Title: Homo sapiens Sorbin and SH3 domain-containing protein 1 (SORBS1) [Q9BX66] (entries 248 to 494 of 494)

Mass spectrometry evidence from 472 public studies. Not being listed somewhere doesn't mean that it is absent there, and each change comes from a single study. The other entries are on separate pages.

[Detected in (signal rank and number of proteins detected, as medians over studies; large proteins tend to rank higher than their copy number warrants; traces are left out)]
HEK293T cells; rank 4600 of 7500 (6 studies, 780 to 6600)
giant cell tumor of bone cells; rank 4500 of 7000 (1 study)
NCI-H1568 cells; rank 4500 of 7200 (1 study)
CD34+ hematopoietic stem/progenitor cells; rank 4500 of 7000 (1 study)
RKO cells; rank 4600 of 7300 (1 study)
proximal tubular epithelial cells; rank 4300 of 6400 (1 study)
Calu-3 cells; rank 4600 of 7400 (1 study)
Mast97 cells; rank 5100 of 8700 (1 study)
Calu-3 cells (Homo sapiens with Severe acute respiratory syndrome coronavirus 2); rank 4700 of 7400 (1 study)
Flp-In 293 cells; rank 4800 of 7700 (1 study)
head and neck squamous cell carcinoma tumor; rank 5300 of 9200 (1 study)
MIA PaCa-2 cells; rank 5200 of 8600 (1 study)
foreskin fibroblasts; rank 4900 of 7200 (1 study)
SK-MEL-28 cells; rank 6000 of 11000 (1 study)
osteoblasts; rank 4900 of 7100 (1 study)
HMC3 cells; rank 5400 of 8200 (1 study)
SU.86.86 cells; rank 5500 of 7900 (1 study)
PC-3 cells; rank 6100 of 9000 (1 study)
T-REx-293 cells; rank 6200 of 8900 (1 study)
MDA-MB-231 cells; rank 6400 of 9400 (1 study)
1321N1 cells; rank 7000 of 11000 (1 study)

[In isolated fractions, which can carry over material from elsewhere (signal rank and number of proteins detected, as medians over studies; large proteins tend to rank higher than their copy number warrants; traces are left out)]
stomach, ultrafiltrate below 10 kDa; rank 71 of 1700 (1 study)
aorta, whole extract; rank 130 of 1200 (1 study)
brain microvessels, microvessels; rank 180 of 1600 (1 study)
aorta, heparin cation exchange peak; rank 220 of 1900 (1 study)
angular gyrus, sarkosyl-insoluble fraction; rank 440 of 7500 (1 study)
aorta, anion exchange early peak; rank 180 of 1200 (1 study)
aorta, anion exchange late peak; rank 190 of 1200 (1 study)
cerebral cortex, microvessels; rank 460 of 6100 (1 study)
hippocampus, lysis buffer extract; rank 410 of 4300 (1 study)
hippocampus, RIPA buffer extract; rank 500 of 4200 (1 study)
T47D cells, mitochondria; rank 370 of 2100 (1 study)
iPSC-derived motor neurons, synaptosomes; rank 500 of 3300 (1 study)
HEK293T cells, microsomes; rank 710 of 6400 (1 study)
MDA-MB-231 cells, mitochondria; rank 420 of 2100 (1 study)
MCF-12F cells, mitochondria; rank 460 of 2100 (1 study)
retina, lysis buffer extract; rank 720 of 4400 (1 study)
brain, sarkosyl-insoluble fraction; rank 580 of 2500 (1 study)
cerebral cortex, synaptoneurosomes; rank 920 of 5400 (1 study)
angular gyrus, Sarkosyl-soluble fraction; rank 920 of 4000 (1 study)
Huh7 cells, nucleus; rank 1100 of 4200 (1 study)
liver, low-speed pellet; rank 1100 of 3600 (1 study)
retina, RIPA buffer extract; rank 1200 of 4600 (1 study)
Huh7 cells, cytoplasm; rank 1700 of 5700 (1 study)

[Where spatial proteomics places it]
nucleus; NCI-H1568 cells, NCI-H2009 cells
actin cytoskeleton, cytosol; HEK293 cells
plasma membrane; HEK293 cells

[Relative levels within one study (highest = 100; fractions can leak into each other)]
large intestine cancer cell lines 100, ovary cancer cell lines 92, skin cancer cell lines 84, liver cancer cell lines 80, down to autonomic ganglia cancer cell lines 13
HCC1569 cells 100, HCC1937 cells 46, HCC70 cells 38, HCC1954 cells 30, down to LCC2 cells 16
HCC1143 cells 100, CAL-51 cells 34, HCC38 cells 29, T47D cells 23, down to HCC1419 cells 15
hepatocytes 100, Kupffer cells 6, liver sinusoidal endothelial cells 5, hepatic stellate cells 1
embryoid bodies 100, induced pluripotent stem cells 97, foreskin fibroblasts 31
induced pluripotent stem cells 100, RKO cells 13, HT-29 cells 13
embryonic stem cells 100, embryoid bodies 74, foreskin fibroblasts 52
embryonic stem cells 100, embryoid bodies 57, foreskin fibroblasts 42
G-361 cells 100, SK-MEL-1 cells 97, SH-4 cells 55, SK-MEL-3 cells 51, down to RPMI-7951 cells 18
COR-L24 cells 100, TT cells 45, KYSE-270 cells 22, SU.86.86 cells 12
induced pluripotent stem cells 100, iPSC-derived endothelial cells 30
white adipose tissue 100, adipocytes 94, stromal vascular fraction 10
PLC/PRF/5 cells 100, HepG2 cells 73, Huh7 cells 50, Hep3B cells 38, down to HLF cells 1
PANC-1 cells 100, HPAC cells 39, SW1990 cells 4
fractions of neural stem cells: nucleus 100, whole 43, cytosol 30
fractions of aorta: whole extract 100, anion exchange early peak 63, anion exchange late peak 40
fractions of aorta: whole extract 100, heparin cation exchange peak 42, anion exchange late peak 21

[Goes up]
human 22Rv1 prostate cancer cells | long-term zinc treatment vs untreated | 3.5x (n=3)
human A375 melanoma cells | vemurafenib (24 h) vs untreated | 1.6x (n=3)
human ASC/TERT1 adipose-derived mesenchymal stem cells carrying an empty vector | osteogenic induction for 14 days vs growth medium (day 0), mock control cells | 2.1x (n=3)
human C3A hepatocellular carcinoma cells | 3D culture vs 2D culture | 2.5x (n=3)
human cerebral organoids derived from stem cells | day 70 vs day 0 of differentiation | 1.4x (n=4)
human cerebral organoids derived from stem cells | day 120 vs day 0 of differentiation | 1.6x (n=4)
cultured human cells | FBL knockdown vs scrambled control, 96 h | 1.5x (n=3)
human neocortex-derived neuroepithelial stem cell cultures | 120 days of differentiation vs undifferentiated stem cells | 27x (n=2)
adipocytes differentiated in culture from stromal vascular fraction cells of human subcutaneous adipose tissue | rosiglitazone vs solvent control | 2.9x (n=7)
human H9 embryonic stem cells grown on Matrigel after passage on mouse feeder fibroblasts | DAP5 shRNA knockdown vs non-targeting shRNA | 1.6x (n=4)
patient-derived GNS166 glioma stem cells cultured as adherent neural stem cell cultures | 5 µM FRB44 vs untreated | 2x (n=4)
patient-derived GNS166 glioma stem cells cultured as adherent neural stem cell cultures | 5 µM FRB56 vs untreated | 2.4x (n=4)
human HCC827 lung adenocarcinoma cells | gefitinib-resistant HCC827/GR vs parental HCC827 | 1.9x (n=3)
human embryonic stem cell-derived skeletal muscle myotubes (GENEA016 line) differentiated in culture | testosterone, follistatin and myokine cocktail combined vs untreated | 1.8x (n=3)
human embryonic stem cell-derived skeletal muscle myotubes (GENEA016 line) differentiated in culture | follistatin vs untreated | 2.1x (n=3)
human HT-1080 fibrosarcoma cells | elesclomol with CuCl2 vs vehicle (DMSO) | 2.4x (n=3)
human HT-1080 fibrosarcoma cells | RSL3 vs vehicle (DMSO) | 1.8x (n=3)
H9 human embryonic stem cells differentiating into induced neurons by NGN2 induction | day 1 vs day 0 of neuronal differentiation | 2.4x (n=2)
H9 human embryonic stem cells differentiating into induced neurons by NGN2 induction | day 2 vs day 0 of neuronal differentiation | 2.6x (n=2)
H9 human embryonic stem cells differentiating into induced neurons by NGN2 induction | day 4 vs day 0 of neuronal differentiation | 1.5x (n=2)
H9 human embryonic stem cells differentiating into induced neurons by NGN2 induction | day 8 vs day 0 of neuronal differentiation | 1.4x (n=2); this study has 2 more such comparisons
human iPSC-derived NGN2-induced glial-free excitatory neurons (igNeurons) differentiated from iPSCs | day 15 vs day 9 of differentiation | 1.7x (n=3)
human iPSC-derived NGN2-induced glial-free excitatory neurons (igNeurons) differentiated from iPSCs | day 40 neurons vs undifferentiated iPSCs | 2.3x (n=3)
human iPSC-derived cells carrying doxycycline-inducible NGN2, cultured feeder-free | day 7 of neuronal induction vs undifferentiated iPSCs | 3x (n=3)
human KOLF2.1J iPSCs differentiated into neurons in culture | day 3 of neuronal differentiation vs undifferentiated iPSCs | 3.1x (n=5)
human KOLF2.1J iPSCs differentiated into neurons in culture | day 7 of neuronal differentiation vs undifferentiated iPSCs | 2.4x (n=5)
human KOLF2.1J iPSCs differentiated into neurons in culture | day 10 of neuronal differentiation vs undifferentiated iPSCs | 2.8x (n=5)
human KOLF2.1J iPSCs differentiated into neurons in culture | day 14 of neuronal differentiation vs undifferentiated iPSCs | 3x (n=5); this study has 2 more such comparisons
human NGN3-inducible iPSC-derived neurons (NGN3m line) differentiated in culture | day 1 vs day 0 of doxycycline-induced NGN3 differentiation | 3.1x (n=3)
human NGN3-inducible iPSC-derived neurons (NGN3m line) differentiated in culture | day 3 vs day 0 of doxycycline-induced NGN3 differentiation | 4.3x (n=3)
human NGN3-inducible iPSC-derived neurons (NGN3m line) differentiated in culture | day 5 vs day 0 of doxycycline-induced NGN3 differentiation | 3.4x (n=3)
human Ff-I01 iPSCs differentiated into hepatocyte-like cells in 2D culture | day 21 of differentiation vs day 0 iPSCs | 2.2x (n=3)
immortalized human KM155C25 skeletal muscle satellite cells | differentiation day 1 (24 h) vs proliferating myoblasts (day -1) | 1.6x (n=3)
immortalized human KM155C25 skeletal muscle satellite cells | differentiation day 2 (48 h) vs proliferating myoblasts (day -1) | 1.6x (n=3)
immortalized human KM155C25 skeletal muscle satellite cells | differentiation day 3 (72 h) vs proliferating myoblasts (day -1) | 2.4x (n=3)
immortalized human KM155C25 skeletal muscle satellite cells | differentiation day 4 (96 h) vs proliferating myoblasts (day -1) | 3.3x (n=3)
RIPA-soluble protein fraction of human liver tissue | severe alcohol-related hepatitis vs healthy liver | 2x (n=11)
RIPA-soluble protein fraction of human liver tissue | alcohol-related cirrhosis vs healthy liver | 2.1x (n=11)
cytosolic fraction of human MB135 myoblasts with inducible PABPN1 Ala16 | doxycycline-induced expanded PABPN1 (Ala16) vs vehicle | 1.8x (n=3)
soluble nuclear fraction of human MB135 myoblasts with inducible PABPN1 Ala16 | doxycycline-induced expanded PABPN1 (Ala16) vs vehicle | 1.7x (n=3)
primary human myotubes differentiated in culture from skeletal muscle myoblasts in serum-free medium | IGF1 supplementation vs none, day 5 of differentiation | 1.6x (n=4)
primary human myotubes differentiated in culture from skeletal muscle myoblasts in serum-free medium | IGF1 supplementation vs none, day 10 of differentiation | 1.6x (n=4)
primary human myotubes differentiated in culture from skeletal muscle myoblasts in serum-free medium | day 10 vs day 1 of differentiation, without IGF1 | 2.5x (n=4)
primary human myotubes differentiated in culture from skeletal muscle myoblasts in serum-free medium | day 10 vs day 1 of differentiation, with IGF1 | 5.1x (n=4)
hSYN1::dTomato-positive cells FACS-sorted from telencephalic organoids grown from human H9 dual reporter stem cells | day 120 vs day 40 in hSYN1::dTomato+ neurons | 1.4x (n=3)
human high-grade serous ovarian cancer cells | BCL2 inhibitor (72 h) vs DMSO | 6.2x (n=3)
human PANC-1 pancreatic cancer cells | RMC-7977 (168 h) vs DMSO | 2.1x (n=3)
formalin-fixed paraffin-embedded pancreas tissue from people | pancreatic ductal adenocarcinoma vs normal | 5.1x (n=9)
human PaTu-8902 pancreatic cancer cells | 500 nM brequinar (7 days) vs DMSO | 1.7x (n=3)
human PaTu-8902 pancreatic cancer cells | 5 uM brequinar (7 days) vs DMSO | 2.1x (n=3)
human PC3 cells | compound T (48 h) vs DMSO | 2x (n=3)
human ReNcell neural stem cells differentiated into neurons | day 3 vs day 0 of neuronal induction, 2D culture | 2x (n=2)
human ReNcell neural stem cells differentiated into neurons | day 8 vs day 0 of neuronal induction, 2D culture | 2.6x (n=2)
human ReNcell neural stem cells differentiated into neurons | day 18 vs day 0 of neuronal induction, 2D culture | 2.5x (n=2)
human U-2 OS osteosarcoma cells | CPSF6 knockdown vs non-silencing control, both at 37 °C | 2x (n=4)
human U-2 OS osteosarcoma cells | CPSF6 knockdown vs non-silencing control, both at 39 °C | 2.4x (n=4)
laser-microdissected formalin-fixed post-mortem human brain tissue | MS chronic inactive lesion vs control white matter | 7.1x (n=3)

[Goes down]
adrenal gland tissue from children | adrenocortical tumour vs normal adrenal tissue | 5.4x (n=32)
primary human brain astrocytes cultured from healthy cortical tissue | SARS-CoV-2 infection vs mock | 1.7x (n=3)
primary human brain astrocytes cultured from healthy cortical tissue | HIV-1 and SARS-CoV-2 co-infection vs mock | 1.7x (n=3)
chromatin fraction of human BLaER1 cells | 24 h after induction vs uninduced, both DMSO vehicle | 2.5x (n=3)
surgically resected breast tissue from patients with triple-negative breast cancer | triple-negative breast tumor vs matched adjacent non-tumor tissue | 9.7x (n=9)
brain microvessels isolated from post-mortem human cortex | development group (neonates and infants) vs children and adults | 1.6x (n=10)
formalin-fixed paraffin-embedded tissue from colorectal cancer patients | primary colorectal cancer tumour vs normal colon tissue | 3.5x (n=16)
colon tissue from colorectal cancer patients | colorectal cancer tumor vs adjacent normal tissue | 2.1x (n=45)
differentiated epithelial cells of human colon organoids grown in vitro vs stem cells of human colon organoids grown in vitro | differentiated cells vs stem cells | 1.7x (n=3)
embryoid bodies differentiated from human H9 embryonic stem cells vs human H9 embryonic stem cells | embryoid body differentiation vs undifferentiated stem cells | 1.4x (n=3)
embryoid bodies differentiated from human HS980 embryonic stem cells vs human HS980 embryonic stem cells | embryoid body differentiation vs undifferentiated stem cells | 1.8x (n=3)
human HCT116 colorectal cancer cells | BRG1 knockout after 8 months vs early time point | 1.5x (n=2)
human Flp-In T-REx HEK293 cells inducibly expressing V5-FLAG-tagged GCase or empty vector | E326K GCase overexpression vs empty vector | 1.3x (n=2)
human HMC3 microglia cells | PLD3 knockout vs wild type | 1.9x (n=3)
infrarenal abdominal aorta tissue from human adults | aneurysm tissue without thrombus vs control aorta | 11x (n=5)
small extracellular vesicles from the supernatant of human iPSC-derived astrocytes | JC polyomavirus infection (day 28) vs mock infection | 2.1x (n=4)
small extracellular vesicles from the supernatant of human iPSC-derived astrocytes | TNFα and IL-1β stimulation (14 days) vs unstimulated | 2.7x (n=5)
human induced pluripotent stem cells differentiated into keratinocytes in culture | day 17 of differentiation vs day 0 | 2.8x (n=5)
human Ff-I01 iPSCs differentiated into hepatocyte-like cells in 2D culture | day 7 of differentiation vs day 0 iPSCs | 2.2x (n=3)
human Ff-I01 iPSCs differentiated into hepatocyte-like cells in 2D culture | day 9 of differentiation vs day 0 iPSCs | 3x (n=3)
human Ff-I01 iPSCs differentiated into hepatocyte-like cells in 2D culture | day 11 of differentiation vs day 0 iPSCs | 3.4x (n=3)
human Ff-I01 iPSCs differentiated into hepatocyte-like cells in 2D culture | day 13 of differentiation vs day 0 iPSCs | 2.4x (n=3)
human jejunal enteroids derived from adult stem cells | basal-out suspension culture vs Matrigel culture, both in differentiation medium for 6 days | 5x (n=4)
human K029A melanoma cells | chronic BRAF-inhibitor resistant vs parental, both DMSO-treated | 3x (n=3)
liver tissue from patients with hepatocellular carcinoma | hepatocellular carcinoma tumor vs adjacent non-tumor tissue | 2.5x (n=124)
fresh-frozen tumour tissue from patients with liver or bile duct cancers | hepatocellular carcinoma vs intrahepatic cholangiocarcinoma on normal liver | 2.3x (n=6)
liver tissue of hepatocellular carcinoma patients | hepatocellular carcinoma tumor vs matched adjacent non-tumor tissue | 2x (n=8)
liver tissue of patients with metastatic colorectal cancer vs colon tissue of patients with metastatic colorectal cancer | liver metastasis vs normal adjacent colon mucosa | 4.4x (n=4)
immune cell-depleted cell pellets (tumor, hepatocyte and stromal cells) from liver tissue of patients with hepatocellular carcinoma | hepatocellular carcinoma tumor vs adjacent non-tumorous liver | 2x (n=29)
early-stage non-small cell lung cancer tumours | large cell carcinoma vs adenocarcinoma | 1.6x (n=22)
human MDA-MB-231 breast cancer cells | palbociclib (7 days) vs DMSO, in serum-containing medium | 1.4x (n=2)
human MDA-MB-231 breast cancer cells | palbociclib (7 days) vs DMSO, serum-free medium for the last 24 h | 1.5x (n=3)
WHO grade I meningioma tumour tissue from patients | formalin-fixed paraffin-embedded vs fresh frozen preservation | 1.7x (n=8)
human OMM2.5 uveal melanoma cells expressing Cas9 with a doxycycline-inducible CDS2 sgRNA | doxycycline-induced CDS2 knockout vs DMSO vehicle | 1.4x (n=3)
pancreatic cells differentiated in vitro from human embryonic stem cell line HUES8 | day 59 duct-like organoids vs day 13 pancreatic progenitors | 2.4x (n=3)
in vitro differentiated human SGBS adipocytes | 10 µM TBBPA vs DMSO (8 days) | 2.2x (n=4)
full-thickness skin biopsies from leg wounds of healthy older adults | 7 days after wounding vs 1 day after wounding | 1.6x (n=14)
human SW620 colorectal adenocarcinoma cells vs human SW480 colorectal adenocarcinoma cells | SW620 vs SW480 cells | 2.5x (n=3)

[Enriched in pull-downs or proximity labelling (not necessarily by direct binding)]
RIME pull-downs from human 42D enzalutamide-resistant prostate cancer cells | ARNTL pull-down vs IgG, enzalutamide-resistant 42D cells | quantified only in ARNTL 42D (n=4)
streptavidin pull-downs of biotinylated proteins from human Flp-In T-REx 293 cells expressing FLAG-TurboID constructs | FLAG-TurboID-UPF1 vs FLAG-TurboID alone, in wild-type cells | quantified only in UPF1 WT (n=3)
streptavidin pull-downs of biotinylated proteins from human HEK293 DPP9 knockout Flp-In T-REx cells | HA-miniTurboID-DPP9 pull-down vs DPP9 knockout cells without bait | quantified only in mTB-DPP9 bait (n=3)
streptavidin pull-downs of biotinylated proteins from human HEK293 DPP9 knockout Flp-In T-REx cells | HA-miniTurboID-DPP9 S730A pull-down vs cells without bait, both with thapsigargin | 12x (n=2)
BioID streptavidin pull-downs from human HEK293T cells | TRMT112-BirA* pull-down vs BirA* alone | 2.5x (n=5)
StcE E447D mucin pull-downs from human K562 leukemia cell lysate vs human K562 leukemia cell lysate | StcE E447D pull-down vs unenriched lysate | 7.8x (n=3)
RIME pull-downs from human LNCaP prostate cancer cells | ARNTL pull-down vs IgG, cells in FBS | quantified only in ARNTL FBS (n=4)

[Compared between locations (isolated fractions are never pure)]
Homo sapiens | primary adipocytes vs stromal vascular fraction | 9x higher (n=7)
guanidine-HCl extracts of thoracic aortic aneurysm tissue from patients | anion exchange late peak vs protein extract | 2.3x lower (n=3)
guanidine-HCl extracts of thoracic aortic aneurysm tissue from patients | heparin cation exchange peak vs protein extract | 2.3x lower (n=4)
laser-capture microdissected formalin-fixed lung tissue from humans | fibroblastic foci vs IPF alveoli | 12x higher (n=12)
Homo sapiens | fibroblasts vs iPSCs | 3.1x lower (n=3)
Homo sapiens | foreskin fibroblasts vs H9 embryonic stem cells | 1.9x lower (n=3)
Homo sapiens | foreskin fibroblasts vs HS980 embryonic stem cells | 2.4x lower (n=3)
Homo sapiens | hepatic stellate cells vs hepatocytes | 74x lower (n=3)
Homo sapiens | HT-29 cells vs iPSCs | 7.4x lower (n=3)
Homo sapiens | HUVECs vs iPSCs | quantified only in iPSC (n=3)
Homo sapiens | hiPS cells vs HEK293 cells, both carrying inducible KRAB-dCas9 | 15x higher (n=3)
Homo sapiens | inner foreskin vs outer foreskin | 1.8x lower (n=26)
Homo sapiens | KURAMOCHI vs OVSAHO cells | 5.4x higher (n=6)
Homo sapiens | KURAMOCHI vs NIHOVCAR3 cells | quantified only in KURAMOCHI (n=6)
Homo sapiens | KURAMOCHI vs CAOV3 cells | 2.6x higher (n=6)
sorted cells of the IDH1-mutant astrocytoma-derived line LGG275 after growth factor withdrawal | CD44-negative GLAST-negative oligodendrocyte-like cells vs CD44-positive GLAST-positive astrocyte-like cells | 4.3x lower (n=3)
Homo sapiens | liver sinusoidal endothelial cells vs hepatocytes | 19x lower (n=3)
laser-microdissected formalin-fixed paraffin-embedded lung sections from people with idiopathic pulmonary fibrosis | blood vessels vs alveoli | 5.6x higher (n=3)
human neural stem cells | nucleus vs whole cell input | 2.3x higher (n=4)
human neural stem cells | nucleus vs cytosol | 3.3x higher (n=4)
Homo sapiens | hSYN1::dTomato+ neurons vs SOX2::EGFP+ progenitors at day 60 | 1.5x lower (n=3)
Homo sapiens | hSYN1::dTomato+ neurons vs SOX2::EGFP+ progenitors at day 90 | 1.3x lower (n=3)
Homo sapiens | ductal organoids vs exocrine tissue | 91x lower (n=2)
Homo sapiens | stroma vs tumor epithelium | 11x higher (n=15)
Homo sapiens | RKO cells vs iPSCs | 7.6x lower (n=3)
Homo sapiens | tumor cell compartment vs stroma compartment, primary tumor | 21x lower (n=12)
human SW480 colorectal cancer cells | small extracellular vesicles vs cell lysate | quantified only in SW480 sEV (n=3)
human SW480 colorectal cancer cells | large extracellular vesicles vs cell lysate | quantified only in SW480 lEV (n=3)
Homo sapiens | whole adipose tissue vs stromal vascular fraction | 10x higher (n=7)

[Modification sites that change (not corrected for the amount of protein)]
S1034 phosphorylation (Q9BX66): left ventricle myocardium of adult humans | advanced heart failure vs non-failing control | 1.7x higher (n=8)
S1051 phosphorylation (Q9BX66): left ventricle myocardium of adult humans | advanced heart failure vs non-failing control | 1.9x higher (n=8)
S325 phosphorylation (Q9BX66): human HepG2 cells | 10% serum (10 min) vs untreated | 1.7x higher (n=4)
S326 phosphorylation (Q9BX66): human DLD-1 cells | 10% serum (10 min) vs untreated | 9.6x higher (n=4)
S326 phosphorylation (Q9BX66): human HepG2 cells | 10% serum (10 min) vs untreated | 6.3x higher (n=4)
S326 phosphorylation (Q9BX66): human ML-1 cells | 10% serum (10 min) vs untreated | 7.4x higher (n=4)
S326 phosphorylation (Q9BX66): human SW-480 colorectal adenocarcinoma cells | LB-100 (4 µM, 12 h) vs untreated | 4.2x higher (n=4)
S328 phosphorylation (Q9BX66): human SW-480 colorectal adenocarcinoma cells | LB-100 (4 µM, 12 h) vs untreated | 1.7x lower (n=4)
S350 phosphorylation (Q9BX66): left ventricle myocardium of adult humans | advanced heart failure vs non-failing control | 1.6x higher (n=8)
S350 phosphorylation (Q9BX66): human MIA PaCa-2 cells | 10% serum (10 min) vs untreated | 18x lower (n=4)
S350 phosphorylation (Q9BX66): differentiated human SGBS adipocytes at day 12 | 2 µM rosiglitazone vs solvent control | 19x higher (n=4)
S350 phosphorylation (Q9BX66): differentiated human SGBS adipocytes at day 12 vs human SGBS preadipocytes | differentiated adipocytes (solvent) vs preadipocytes | quantified only in solvent (n=4)
S350 phosphorylation (Q9BX66): human pluripotent stem cells differentiating into cerebral organoids | 4 days vs 0 min of differentiation | 2x lower (n=4)
S350 phosphorylation (Q9BX66): human pluripotent stem cells differentiating into cerebral organoids | 8 days vs 0 min of differentiation | 2.1x lower (n=4)
S465 phosphorylation (Q9BX66): human hepatocellular carcinoma cells, phosphopeptide-enriched | glucagon vs vehicle | 1.7x higher (n=4)
S465 phosphorylation (Q9BX66): differentiated human SGBS adipocytes at day 12 | 2 µM rosiglitazone vs solvent control | 23x higher (n=4)
S465 phosphorylation (Q9BX66): differentiated human SGBS adipocytes at day 12 vs human SGBS preadipocytes | differentiated adipocytes (solvent) vs preadipocytes | 4.9x higher (n=4)
S465 phosphorylation (Q9BX66): human pluripotent stem cells differentiating into cerebral organoids | 8 days vs 0 min of differentiation | 2.9x higher (n=4)
S465 phosphorylation (Q9BX66): human SW-480 colorectal adenocarcinoma cells | LB-100 (4 µM, 12 h) vs untreated | 1.5x higher (n=4)
S472 phosphorylation (Q9BX66): human hepatocellular carcinoma cells, phosphopeptide-enriched | glucagon vs vehicle | 2x lower (n=4)
S472 phosphorylation (Q9BX66): human PANC-1 pancreatic carcinoma cells | vvDD-IL2 vaccinia virus infection vs mock | 1.6x lower (n=4)
S472 phosphorylation (Q9BX66): human pluripotent stem cells differentiating into cerebral organoids | 4 days vs 0 min of differentiation | 2x lower (n=4)
S472 phosphorylation (Q9BX66): human pluripotent stem cells differentiating into cerebral organoids | 8 days vs 0 min of differentiation | 2.2x lower (n=4)
S472 phosphorylation (Q9BX66): human SW-480 colorectal adenocarcinoma cells | LB-100 (4 µM, 12 h) vs untreated | 2.2x higher (n=4)
S481 phosphorylation (Q9BX66): human ML-1 cells | 10% serum (10 min) vs untreated | 3.7x lower (n=4)
S481 phosphorylation (Q9BX66): human SW-480 colorectal adenocarcinoma cells | LB-100 (4 µM, 12 h) vs untreated | 2.8x higher (n=4)
S484 phosphorylation (Q9BX66): human HEK293 cells | 14H SGK inhibitor vs DMSO, both with IGF1 | 2.3x higher (n=3)
S556 phosphorylation (Q9BX66): FACS-sorted erythroid cells from in vitro differentiation of human CD34+ hematopoietic stem and progenitor cells | orthochromatic stage vs polychromatophilic stage | 4.4x higher (n=4)
S556 phosphorylation (Q9BX66): human PANC-1 pancreatic carcinoma cells | vvDD-IL2 vaccinia virus infection vs mock | 1.5x higher (n=4)
S556 phosphorylation (Q9BX66): differentiated human SGBS adipocytes at day 12 | 2 µM rosiglitazone vs solvent control | 7.1x higher (n=4)
S665 phosphorylation (Q9BX66): left ventricle myocardium of adult humans | advanced heart failure vs non-failing control | 1.9x lower (n=8)
S665 phosphorylation (Q9BX66): human PANC-1 pancreatic carcinoma cells | vvDD-IL2 vaccinia virus infection vs mock | 1.4x lower (n=4)
S665 phosphorylation (Q9BX66): differentiated human SGBS adipocytes at day 12 | 2 µM rosiglitazone vs solvent control | quantified only in rosiglitazone (n=4)
S665 phosphorylation (Q9BX66): human pluripotent stem cells differentiating into cerebral organoids | 8 days vs 0 min of differentiation | 1.3x lower (n=4)
S89 phosphorylation (Q9BX66): human NCI-H358 lung cancer cells | MRTX1257 (24 h) vs DMSO | 1.6x lower (n=4)
S89 phosphorylation (Q9BX66): human NCI-H358 lung cancer cells | MRTX1257 (72 h) vs DMSO | 1.9x lower (n=4)
S89 phosphorylation (Q9BX66): human RPE-1 retinal pigment epithelial cells | DYRK1A(WT)-SFB overexpression vs parental | 1.4x higher (n=4)
S89 phosphorylation (Q9BX66): human pluripotent stem cells differentiating into cerebral organoids | 4 days vs 0 min of differentiation | 1.8x lower (n=4)
S89 phosphorylation (Q9BX66): human pluripotent stem cells differentiating into cerebral organoids | 8 days vs 0 min of differentiation | 1.7x lower (n=4)
S944 phosphorylation (Q9BX66): differentiated human SGBS adipocytes at day 12 | 2 µM rosiglitazone vs solvent control | quantified only in rosiglitazone (n=4)
S945 phosphorylation (Q9BX66): human DLD-1 cells | 10% serum (10 min) vs untreated | 1.5x lower (n=4)
S949 phosphorylation (Q9BX66): left ventricle myocardium of adult humans | advanced heart failure vs non-failing control | 1.8x lower (n=8)
T349 phosphorylation (Q9BX66): human pluripotent stem cells differentiating into cerebral organoids | 4 days vs 0 min of differentiation | 1.9x lower (n=4)
T370 phosphorylation (Q9BX66): human BT-474 cells | 10% serum (10 min) vs untreated | 60x lower (n=4)
T497 phosphorylation (Q9BX66): differentiated human SGBS adipocytes at day 12 | 2 µM rosiglitazone vs solvent control | 43x higher (n=4)
T497 phosphorylation (Q9BX66): human skin-derived mast cells cultured from skin | SCF (8 min) vs untreated | 2.1x lower (n=3)
T497 phosphorylation (Q9BX66): human skin-derived mast cells cultured from skin | SCF (30 min) vs untreated | 2.3x lower (n=3)
T497 phosphorylation (Q9BX66): human skin-derived mast cells cultured from foreskin tissue | SCF (8 min) vs untreated | 2.1x lower (n=3)
T497 phosphorylation (Q9BX66): human skin-derived mast cells cultured from foreskin tissue | SCF (30 min) vs untreated | 2.3x lower (n=3)
T497 phosphorylation (Q9BX66): human SW-480 colorectal adenocarcinoma cells | LB-100 (4 µM, 12 h) vs untreated | 2.1x higher (n=4)
Y538 phosphorylation (Q9BX66): human K562 chronic myeloid leukemia cells and their imatinib-resistant derivative ImR | imatinib vs untreated in K562 | 2x lower (n=4)